## Homo sapiens RPS15A (Small ribosomal subunit protein uS8) [P62244] (entries 1 to 245 of 1227)

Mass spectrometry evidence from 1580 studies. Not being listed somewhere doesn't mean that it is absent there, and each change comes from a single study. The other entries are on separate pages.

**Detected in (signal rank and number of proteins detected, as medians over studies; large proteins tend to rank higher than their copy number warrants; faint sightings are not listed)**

rectal cancer | no. 16 of 4000 (1 study)
OV81.2 cells | no. 53 of 7200 (1 study)
vertebra bone marrow | no. 50 of 5400 (1 study)
143B cells | no. 47 of 4500 (1 study)
limbal epithelial stem cells | no. 51 of 4100 (1 study)
SK-MEL-147 cells | no. 73 of 8000 (1 study)
IMR-90 cells | no. 73 of 7500 (1 study)
pelvis bone marrow | no. 67 of 5500 (1 study)
OV231 cells | no. 79 of 7200 (1 study)
exocrine pancreas | no. 72 of 5800 (2 studies, 49 to 95)
JHOC-5 cells | no. 80 of 6900 (2 studies, 78 to 83)
trophectoderm-like cells | no. 96 of 8600 (1 study)
patient-derived tumoroids | no. 86 of 6600 (1 study)
BLM cells | no. 96 of 7700 (1 study)
articular chondrocytes | no. 95 of 7200 (1 study)
HEK293 Flp-In cells | no. 100 of 8400 (1 study)
ES-2 cells | no. 79 of 4800 (1 study)
BT40 cells | no. 82 of 4600 (1 study)
cultured adipocytes | no. 94 of 6000 (1 study)
A431 cells | no. 97 of 6200 (4 studies, 41 to 160)
pluripotent stem cells | no. 93 of 5600 (1 study)
melanoma | no. 110 of 7300 (3 studies, 88 to 410)
NLF cells | no. 76 of 3600 (1 study)
AC16 cells | no. 100 of 6500 (2 studies, 69 to 140)
IGROV1 cells | no. 93 of 5200 (1 study)
hESC-derived organoids | no. 110 of 7200 (1 study)
SK-MEL-2 cells | no. 110 of 6600 (1 study)
cortical plate | no. 69 of 2600 (1 study)
skull bone marrow | no. 95 of 4300 (1 study)
MDA-MB-415 cells | no. 92 of 4000 (1 study)
HEK293A cells | no. 99 of 4400 (1 study)
endothelial colony forming cells | no. 140 of 8300 (1 study)
Flp-In 293 cells | no. 130 of 7700 (1 study)
LPS141 cells | no. 120 of 6600 (1 study)
ventricular zone | no. 78 of 2600 (1 study)
AGS cells | no. 110 of 5300 (3 studies, 86 to 140)
NIH:OVCAR-3 cells | no. 110 of 4900 (1 study)
NCI-H660 cells | no. 150 of 9500 (1 study)
Merkel cell carcinoma xenograft tumor (Homo sapiens with Mus musculus) | no. 160 of 11000 (1 study)
OVSAHO cells | no. 110 of 5000 (1 study)
H1299 cells | no. 140 of 7300 (3 studies, 110 to 150)
DU145 cells | no. 130 of 6200 (2 studies, 98 to 150)
EGI-1 cells | no. 120 of 5800 (1 study)
NBL-S cells | no. 100 of 3900 (1 study)
pelvis | no. 120 of 5400 (1 study)
kidney endothelial cells | no. 150 of 8500 (1 study)
HD-MB03 cells | no. 110 of 4300 (2 studies, 100 to 120)
CD8+ CAR-T cells | no. 130 of 6400 (1 study)
prostate cancer cells | no. 140 of 7100 (3 studies, 110 to 540)
neural stem cells | no. 150 of 8400 (2 studies, 94 to 220)
ChiPS4 cells | no. 100 of 3900 (1 study)
teratoma | no. 99 of 3400 (1 study)
double-positive cells | no. 130 of 5800 (1 study)
brain endothelial cells | no. 160 of 8500 (1 study)
patient-derived glioblastoma cells | no. 110 of 4100 (1 study)
blood outgrowth endothelial cells | no. 160 of 8300 (1 study)
HT-1080 cells | no. 120 of 5000 (5 studies, 56 to 920)
glioma stem cells | no. 150 of 7000 (3 studies, 140 to 1800)
1321N1 cells | no. 180 of 11000 (1 study)
QBI-293 cells | no. 150 of 7000 (1 study)
SCaBER cells | no. 140 of 5400 (1 study)
KURAMOCHI cells | no. 130 of 5100 (1 study)
iPSC-derived cardiomyocyte differentiation culture | no. 120 of 4400 (1 study)
Ramos cells | no. 120 of 4500 (5 studies, 61 to 190)
medulloblastoma tumor | no. 170 of 8300 (1 study)
lung endothelial cells | no. 180 of 8500 (1 study)
iPSC-derived dopaminergic neurons | no. 180 of 8800 (1 study)
SEM cells | no. 170 of 8100 (1 study)
BxPC-3 cells | no. 100 of 2800 (4 studies, 59 to 330)
OPM-2 cells | no. 180 of 8100 (1 study)
neurons | no. 150 of 5800 (1 study)
H441 cells | no. 170 of 7600 (3 studies, 130 to 560)
HCC1937 cells | no. 130 of 4100 (1 study)
liver endothelial cells | no. 180 of 8400 (1 study)
skin organoid epidermis | no. 170 of 7100 (1 study)
T-REx-293 cells | no. 170 of 7100 (2 studies, 120 to 230)
LP-1 cells | no. 180 of 8100 (1 study)
NCI-H2030 cells | no. 150 of 5600 (2 studies, 130 to 180)
A2780 cells | no. 160 of 6100 (4 studies, 71 to 540)
SK-HEP-1 cells | no. 130 of 3600 (1 study)
PEO1 cells | no. 170 of 6300 (1 study)
HMy2.C1R cells | no. 190 of 7700 (1 study)
lung adenocarcinoma cells | no. 160 of 5600 (3 studies, 160 to 170)
cardiac endothelial cells | no. 200 of 8400 (1 study)
stratum corneum | no. 130 of 3500 (1 study)
BE(2)-C cells | no. 160 of 5400 (2 studies, 110 to 220)
HEL cells | no. 160 of 5500 (1 study)
MV4-11 cells | no. 180 of 6300 (6 studies, 45 to 440)
iPSC-derived cardiac cells | no. 190 of 6800 (1 study)
iPSC-derived astrocytes | no. 190 of 6800 (4 studies, 140 to 1500)
neuroepithelial stem cells | no. 130 of 3200 (1 study)
MEG-01 cells | no. 200 of 7300 (2 studies, 120 to 280)
tumor pericytes | no. 170 of 5600 (1 study)
HAP1 cells | no. 200 of 7000 (12 studies, middle half 92 to 1000)
KM12 cells | no. 180 of 5500 (2 studies, 34 to 320)
LS180 cells | no. 250 of 11000 (1 study)
pancreatic cancer cells | no. 190 of 6300 (3 studies, 110 to 310)
LX-2 cells | no. 210 of 7300 (2 studies, 190 to 220)
H460 cells | no. 170 of 4800 (2 studies, 59 to 280)
OVCAR-3 cells | no. 210 of 7300 (3 studies, 92 to 370)
WM239A cells | no. 210 of 7200 (1 study)
SK-N-BE(2)-C cells | no. 170 of 4700 (1 study)
H4 cells | no. 180 of 5100 (1 study)
hematopoietic stem cells | no. 150 of 3500 (1 study)
EA.hy926 cells | no. 220 of 7900 (2 studies, 180 to 260)
brain microvascular endothelial cells | no. 180 of 4900 (5 studies, 130 to 350)
imBMEP-A cells | no. 150 of 3500 (1 study)
astrocytes | no. 160 of 4000 (3 studies, 57 to 360)
colon cancer cells | no. 200 of 6100 (1 study)
microglia | no. 220 of 7200 (1 study)
HPNE cells | no. 130 of 2600 (2 studies, 99 to 170)
OECM-1 cells | no. 210 of 6700 (1 study)
lymphoma cell lines | no. 260 of 9100 (1 study)
K562 cells | no. 210 of 5900 (23 studies, middle half 160 to 1200)
telencephalic organoids | no. 210 of 5900 (1 study)
cancer-associated fibroblasts | no. 230 of 6700 (2 studies, 120 to 330)
HEK293 cells | no. 210 of 5500 (51 studies, middle half 140 to 340)
HT-29 cells | no. 240 of 7100 (6 studies, 43 to 1500)
RCC4 cells | no. 220 of 6300 (1 study)
vertebra | no. 210 of 5700 (1 study)
HepG2 cells | no. 220 of 6000 (20 studies, middle half 150 to 420)
cultured cancer cells | no. 260 of 8300 (1 study)
OE33 cells | no. 190 of 4600 (2 studies, 120 to 260)
HMEC-1 cells | no. 160 of 3300 (1 study)
blastocyst | no. 220 of 5800 (1 study)
NCI-H1975 cells | no. 210 of 5500 (2 studies, 89 to 340)
Burkitt lymphoma tumor | no. 200 of 4900 (1 study)
A549-ACE2 cells (Homo sapiens with Severe acute respiratory syndrome-related coronavirus) | no. 220 of 5700 (1 study)
NCI-H23 cells | no. 220 of 5400 (2 studies, 180 to 250)
thyroid gland | no. 180 of 4000 (3 studies, 120 to 890)
A375 cells | no. 220 of 5600 (16 studies, middle half 170 to 370)
KM12SM cells | no. 240 of 6700 (1 study)
Ishikawa cells | no. 220 of 5400 (2 studies, 210 to 230)
epidermis of skin equivalent | no. 180 of 3700 (1 study)
SW620 cells | no. 210 of 5000 (6 studies, 150 to 1200)
BEAS-2B cells | no. 220 of 5100 (2 studies, 170 to 260)
LN-229 cells | no. 140 of 2000 (2 studies, 84 to 190)
CaOV3 cells | no. 220 of 5000 (1 study)
SW480 cells | no. 250 of 6500 (9 studies, middle half 160 to 450)
SK-N-BE(2) cells | no. 250 of 6600 (2 studies, 76 to 420)
HK-2 cells | no. 210 of 4600 (2 studies, 200 to 220)
Purkinje cells | no. 180 of 3400 (1 study)
H4 neuroglioma cells | no. 180 of 3500 (1 study)
trophectoderm stem cells | no. 170 of 3000 (1 study)
induced pluripotent stem cells | no. 260 of 7000 (20 studies, middle half 160 to 360)
NT2 cells | no. 250 of 6100 (2 studies, 200 to 290)
SK-MEL-28 cells | no. 260 of 7000 (2 studies, 190 to 340)
OCI-AML3 cells | no. 210 of 4300 (3 studies, 170 to 420)
KM12C cells | no. 260 of 6800 (1 study)
SH-SY5Y cells | no. 270 of 7100 (15 studies, middle half 150 to 560)
fibroblasts | no. 240 of 5700 (6 studies, 62 to 1700)
stem cell-derived islets | no. 220 of 4700 (1 study)
brain organoids (Homo sapiens with Oropouche virus) | no. 240 of 5200 (1 study)
cardiac fibroblasts | no. 190 of 3200 (2 studies, 160 to 210)
pancreas | no. 170 of 2600 (7 studies, 88 to 450)
iPSC-derived midbrain dopaminergic neurons | no. 270 of 6800 (2 studies, 97 to 450)
HUVEC | no. 260 of 6000 (7 studies, 170 to 420)
hCMEC/D3 cells | no. 250 of 5500 (2 studies, 230 to 260)
VL-17A cells | no. 260 of 6100 (1 study)
colorectal cancer organoids | no. 230 of 4600 (4 studies, 43 to 340)
mesangial cells | no. 280 of 6800 (1 study)
iPSC-derived midbrain progenitor cells | no. 280 of 6700 (1 study)
MOLM-13 cells | no. 240 of 4800 (4 studies, 130 to 730)
midbrain organoids | no. 270 of 6300 (1 study)
SD-1 cells | no. 260 of 5700 (1 study)
differentiated neurons | no. 200 of 3200 (1 study)
colon goblet cells | no. 280 of 6800 (1 study)
QH cells | no. 210 of 3500 (1 study)
skull | no. 230 of 4200 (2 studies, 220 to 240)
A1847 cells | no. 230 of 4400 (1 study)
PANC-1 cells | no. 260 of 5300 (9 studies, middle half 220 to 430)
Jurkat cells | no. 250 of 5000 (20 studies, middle half 180 to 400)
cytotrophoblast progenitor cells | no. 190 of 2900 (1 study)
RD cells | no. 310 of 7700 (2 studies, 280 to 340)
mobilized peripheral blood CD34+ cells | no. 320 of 8300 (1 study)
prostate cancer organoids | no. 300 of 7100 (1 study)
MelJuSo cells | no. 250 of 5000 (2 studies, 250 to 260)
CHP-212 cells | no. 160 of 1900 (1 study)
DKFZ-BT40 cells | no. 270 of 5600 (1 study)
Huh7 cells | no. 300 of 6900 (13 studies, middle half 190 to 380)
EOL-1 cells | no. 280 of 5900 (1 study)
MFM223 and MDA-MB-231 cells | no. 300 of 6900 (1 study)
LN-18 cells | no. 170 of 2300 (1 study)
aortic endothelial cells | no. 290 of 6100 (2 studies, 180 to 390)
diffuse intrinsic pontine glioma cells | no. 190 of 2600 (1 study)
cardiac organoids | no. 260 of 5200 (2 studies, 200 to 330)
MUTZ-3 cells | no. 240 of 4200 (1 study)
Huh7 xenograft tumor (Homo sapiens with Mus musculus) | no. 240 of 4400 (1 study)
DAOY cells | no. 290 of 5900 (2 studies, 160 to 410)
jejunal enteroids | no. 300 of 6700 (1 study)
HFF-1 cells (Homo sapiens with Human betaherpesvirus 5) | no. 260 of 5100 (1 study)
iPSC-derived podocytes | no. 220 of 3400 (1 study)
DLD-1 cells | no. 230 of 3800 (9 studies, middle half 170 to 320)
A549-ACE2 cells | no. 280 of 5700 (3 studies, 210 to 1400)
T24 cells | no. 250 of 4400 (4 studies, 96 to 1200)
leukemic stem/progenitor cells | no. 330 of 7800 (1 study)
cancer cell lines | no. 310 of 6900 (2 studies, 240 to 390)
PC-3 cells | no. 290 of 5800 (10 studies, middle half 200 to 440)
head and neck squamous cell carcinoma tumor | no. 360 of 9200 (1 study)
cholangiocytes | no. 330 of 7500 (1 study)
embryonic stem cells | no. 320 of 7100 (6 studies, 82 to 760)
LS1034 cells | no. 340 of 7900 (1 study)
CuFi-5 cells | no. 230 of 3700 (1 study)
Calu-3 cells (Homo sapiens with Severe acute respiratory syndrome coronavirus 2) | no. 330 of 7400 (4 studies, 130 to 610)
UMRC-2 cells | no. 190 of 2400 (1 study)
CD4+ CAR-T cells | no. 280 of 5100 (1 study)
iPSC-derived neurons | no. 320 of 6800 (6 studies, 160 to 910)
LS174T cells | no. 270 of 4700 (2 studies, 250 to 280)
kidney tubular epithelial cells | no. 380 of 9200 (1 study)
ReN-derived astrocytes | no. 190 of 2300 (1 study)
OMM2.5 cells | no. 230 of 3400 (1 study)
LNCaP AI cells | no. 320 of 6700 (1 study)
gastric cancer cell lines | no. 340 of 7500 (1 study)
gastric tumor tissue immune cells | no. 160 of 1600 (1 study)
gingival fibroblasts (Homo sapiens with Human alphaherpesvirus 1) | no. 280 of 5200 (1 study)
THP-1 cells (Homo sapiens with Semliki Forest virus) | no. 280 of 4900 (1 study)
D283 Med cells | no. 390 of 9600 (1 study)
LGG275 astrocytoma cells | no. 290 of 5300 (1 study)
HEK293T cells | no. 270 of 4700 (48 studies, middle half 180 to 570)
transplanted colon organoids | no. 270 of 4700 (1 study)
dermal microvascular endothelial cells | no. 330 of 6700 (2 studies, 97 to 560)
A549-ACE2 cells (Homo sapiens with Severe acute respiratory syndrome coronavirus 2) | no. 300 of 5700 (3 studies, 220 to 1500)
MOLT-16 cells | no. 230 of 3400 (1 study)
H1944 cells | no. 210 of 2700 (1 study)
skin tumor | no. 240 of 3500 (2 studies, 200 to 280)
U251 cells | no. 300 of 5400 (3 studies, 47 to 420)
AMO-1 cells | no. 250 of 3900 (2 studies, 210 to 300)
A549 cells | no. 320 of 6200 (31 studies, middle half 180 to 490)
KGN cells | no. 260 of 4100 (3 studies, 260 to 430)
N/TERT keratinocytes | no. 280 of 4700 (1 study)
ACH-3P cells | no. 210 of 2600 (1 study)
embryo | no. 140 of 1200 (1 study)
MIA PaCa-2 cells | no. 290 of 5100 (13 studies, middle half 180 to 670)
mature scar | no. 160 of 1400 (1 study)
A375R cells | no. 310 of 5600 (1 study)
Huh7 cells (Homo sapiens with MERS coronavirus) | no. 340 of 6900 (1 study)
SKM-1 cells | no. 320 of 6000 (1 study)
MCF7 cells | no. 270 of 4200 (37 studies, middle half 210 to 490)
liver metastasis | no. 350 of 7000 (1 study)
22Rv1 cells | no. 300 of 5100 (9 studies, middle half 110 to 390)
HUVEC-CS cells | no. 320 of 5900 (1 study)
SCC-25 cells | no. 240 of 3300 (1 study)
bone marrow mesenchymal stem cells | no. 260 of 4000 (3 studies, 190 to 660)
dermal fibroblasts | no. 310 of 5300 (10 studies, middle half 220 to 780)
OCI-AML5 cells | no. 320 of 5900 (1 study)